**Human plasma metabolites one hour after a 90-minute endurance run compared with before it**

Young adult volunteers gave plasma before a 90-minute outdoor run at 75–80% of their heart rate, and again after 60 minutes of recovery. A banana of about 100 g was eaten between the baseline draw and the run. A targeted LC-MS/MS panel measured amino acids, acylcarnitines, organic acids, nucleosides and lipids.

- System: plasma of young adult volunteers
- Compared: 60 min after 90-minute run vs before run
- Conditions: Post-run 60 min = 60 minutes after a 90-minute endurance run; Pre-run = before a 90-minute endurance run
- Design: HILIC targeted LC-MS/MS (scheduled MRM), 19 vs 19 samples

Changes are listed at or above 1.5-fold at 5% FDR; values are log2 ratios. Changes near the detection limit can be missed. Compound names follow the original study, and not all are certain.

Of 392 compounds tested, 24 were higher and 1 lower in “Post-run 60 min” than in “Pre-run”.

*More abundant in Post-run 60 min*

| Name | Log2 ratio |
| --- | --- |
| CAR 3:0;DC | +2.1 |
| CAR 18:1;O | +1.4 |
| CAR 14:0 | +1.2 |
| CAR 14:1;OH | +1.2 |
| Oleic acid | +1.0 |
| CAR 16:0;OH | +0.9 |
| Glycerol | +0.9 |
| CAR 12:0 | +0.9 |
| CAR 16:1 | +0.9 |
| CAR 12:1 | +0.9 |
| Linoleic acid | +0.9 |
| Oxaloacetic acid | +0.8 |
| CAR 16:1;O | +0.8 |
| CAR 7:0;diacid | +0.8 |
| Tiglylglycine | +0.8 |
| Xanthine | +0.8 |
| CAR 18:1 | +0.7 |
| CAR 12:0;O | +0.7 |
| MHPG sulfate | +0.7 |
| 14,15-DHET | +0.6 |
| Xanthosine | +0.6 |
| 5-HETE | +0.6 |
| Suberylcarnitine | +0.6 |
| Dopamine | +0.6 |

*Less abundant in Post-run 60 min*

| Molecule | Log2 ratio |
| --- | --- |
| Cytidine | -1.3 |

An hour into recovery, many acylcarnitines, glycerol and free oleic and linoleic acid are still raised, which indicates that fat mobilisation and oxidation have not yet returned to baseline. The dicarboxylic CAR 3:0;DC shows the largest rise, and cytidine remains lower than before the run.